Metabolite differences between son and mother bulbs of Corydalis yanhusuo during bulb expansion (negative ion mode)

Corydalis yanhusuo forms a mother bulb from the re-expanded original stem and son bulbs from axillary buds on rhizomes. Both kinds of bulb were collected from field plants on April 6, while they were still expanding. Their methanol extracts were profiled by widely targeted LC-MS/MS in negative ion mode, and son bulbs are compared with mother bulbs.

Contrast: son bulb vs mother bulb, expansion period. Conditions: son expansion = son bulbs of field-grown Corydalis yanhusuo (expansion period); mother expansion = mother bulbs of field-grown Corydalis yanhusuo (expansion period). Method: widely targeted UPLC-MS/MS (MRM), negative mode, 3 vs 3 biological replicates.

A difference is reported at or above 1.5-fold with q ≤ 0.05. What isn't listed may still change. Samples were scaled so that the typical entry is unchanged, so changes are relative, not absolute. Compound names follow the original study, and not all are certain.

Of 256 compounds compared, 48 were higher and 41 lower in “son expansion” than in “mother expansion”.

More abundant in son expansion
9-HpODE: 10000×; Pimaric acid: 9700×; Glutathione: 1000×; 7,8-DiHODE: 44×; 13-HpODE: 37×; Ferulic acid: 6.1×; 3,4-Dimethoxycinnamic acid: 6×; 3-Hydroxyisovaleric acid: 5.4×; N-Feruloyloctopamine: 4.9×; 1-O-Caffeoylglucose (tentative): 4.6×; 12,13-DiHOME: 4.3×; Syringaldehyde: 4.1×; N-(4-O-Glucosyl-E-feruloyl)tyramine: 3.8×; Jasmonoyl-isoleucine: 3.7×; 6-O-Caffeoylglucose (tentative): 3.6×; Salidroside: 2.8×; Cannabisin D: 2.7×; Rutin (tentative): 2.6×; 9,10,11-Trihydroxy-12-octadecenoic acid: 2.6×; Vanillin: 2.5×; Phosphoethanolamine: 2.5×; 9,10-EpOME: 2.4×; 12,13-EpOME: 2.4×; Tachioside: 2.3×; 9,10,13-Trihydroxy-11-octadecenoic acid: 2.3×.
2-Hydroxy-9,12,15-octadecatrienoic acid: 2.3×; Abscisic acid: 2.3×; Quercetin 3-O-robinobioside (tentative): 2.2×; N-Acetylglutamine: 2.2×; 2-Hydroxyhexadecanoic acid: 2.1×; Cyclic AMP: 2.1×; Cynarin: 2.1×; Pinitol: 2×; 2-Benzothiazolinone: 1.9×; N-Acetylthreonine: 1.9×; 3-Hydroxy-3-methylglutaric acid: 1.8×; cGMP: 1.8×; Picolinic acid: 1.8×; Adipic acid (tentative): 1.8×; Casanthranol: 1.8×; 2-Acetyl-2-hydroxybutanoic acid: 1.8×; Malonic acid: 1.7×; 3-Hydroxybutyric acid: 1.7×; Oleuropeic acid: 1.7×; N-Acetylmethionine: 1.6×; Lauric acid: 1.6×; Xanthosine: 1.5×; 2-Methylglutaric acid (tentative): 1.5×.

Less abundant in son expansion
2-Hydroxy-4-methylpentanoic acid (tentative): 4300×; dCMP: 24×; Mangiferolic acid (tentative): 6.3×; Isomangiferolic acid (tentative): 5.9×; (23S)-3beta-Hydroxydammara-21-oic acid 21,23-lactone (tentative): 5.7×; Chlorogenic acid (tentative): 5.6×; Ursolic acid (tentative): 5.6×; Tetrahydroxyflavone-7-O-glucuronide (tentative): 4.9×; Kaempferol 3-O-glucuronide (tentative): 3.4×; Inositol: 3.3×; 5'-Methoxyisolariciresinol 9-O-glucoside: 3.3×; Epigallocatechin gallate (tentative): 2.9×; 1-O-Gentisoyl glucoside (tentative): 2.8×; Trehalose (tentative): 2.6×; 1-O-Galloylglucose: 2.5×; Alanyl-alanine: 2.4×; Isomaltulose (tentative): 2.3×; 5'-Methoxymatairesinoside: 2.2×; Gallocatechin 3-O-gallate (tentative): 2.2×; Cryptochlorogenic acid (tentative): 2.1×.
Sucrose (tentative): 2.1×; Lactobiose (tentative): 2×; Behenic acid: 2×; Galactinol: 2×; Methylmalonic acid (tentative): 2×; Aminomalonic acid: 1.9×; Succinic acid (tentative): 1.9×; Phlorizin: 1.9×; Maltose (tentative): 1.8×; 2-Isopropylmalic acid (tentative): 1.8×; Dihydrochalcone-4'-O-glucoside: 1.8×; Melibiose: 1.8×; Sorbitol 6-phosphate: 1.8×; Arabinose: 1.7×; 2,3-Dihydroxy-3-methylbutanoic acid: 1.7×; Anthranilate-1-O-sophoroside: 1.7×; 3-Isopropylmalic acid (tentative): 1.7×; Fructose 6-phosphate (tentative): 1.6×; Glucose 6-phosphate (tentative): 1.6×; N-Acetylglucosamine 1-phosphate: 1.6×.
Glucose 1-phosphate (tentative): 1.6×.

Expanding son bulbs are richer in phenylpropanoids, including ferulic acid, 3,4-dimethoxycinnamic acid, caffeoyl-glucosides and feruloyl amides. They also carry more of the hormones jasmonoyl-isoleucine and abscisic acid, and of several oxidized fatty acids. Mother bulbs hold more triterpenoid acids (ursolic and mangiferolic acids), chlorogenic acid, catechin gallates and sugars such as sucrose and trehalose. Expanding son-bulb extracts gave higher overall signal than the other groups, which may modestly inflate apparent increases.